# riok1 (Serine/threonine-protein kinase RIO1), Danio rerio

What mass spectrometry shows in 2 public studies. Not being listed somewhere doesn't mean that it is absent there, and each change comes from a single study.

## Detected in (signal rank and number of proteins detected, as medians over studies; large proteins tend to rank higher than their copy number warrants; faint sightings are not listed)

  larval trunk [rank 3300 of 5700 (1 study)]
  PAC2 cells [rank 3800 of 6400 (1 study)]

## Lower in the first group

  day 14 (stationary phase) vs day 8 (exponential phase) [zebrafish PAC2 embryonic cell line cultured cells]: 1.5x (n=4)